# Gallus gallus GLCE – Heparosan-N-sulfate-glucuronate 5-epimerase

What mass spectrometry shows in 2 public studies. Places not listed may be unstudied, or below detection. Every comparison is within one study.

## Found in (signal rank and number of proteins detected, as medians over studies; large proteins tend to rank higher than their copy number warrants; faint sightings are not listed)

chondrogenic micromass culture — no. 2600 of 5900 (1 study)

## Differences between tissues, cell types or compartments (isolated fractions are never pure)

Gallus gallus embryo cells; migrasomes (collagen) vs cell body: 3.3x higher (n=3)
Gallus gallus embryo cells; migrasomes (trypsin) vs cell body: 2.5x higher (n=2)